# Rattus norvegicus Ell Elongation factor for RNA polymerase II

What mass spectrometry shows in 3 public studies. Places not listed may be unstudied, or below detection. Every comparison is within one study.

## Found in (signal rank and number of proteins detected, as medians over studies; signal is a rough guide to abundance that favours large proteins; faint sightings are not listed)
* heart primordium [rank 3900 of 7200 (1 study)]
* primitive heart tube [rank 4400 of 7100 (1 study)]

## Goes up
* 3 days of differentiation vs undifferentiated myoblasts, in membrane-enriched fraction of rat L6 myoblast cell line differentiated into myotubes: 1.5-fold (n=3)
* 7-day myotubes vs undifferentiated myoblasts, in membrane-enriched fraction of rat L6 myoblast cell line differentiated into myotubes: 1.5-fold (n=3)
* iE-DAP with CDX vs iE-DAP alone, in rat alveolar macrophage NR8383 cells: 2.1-fold (n=4)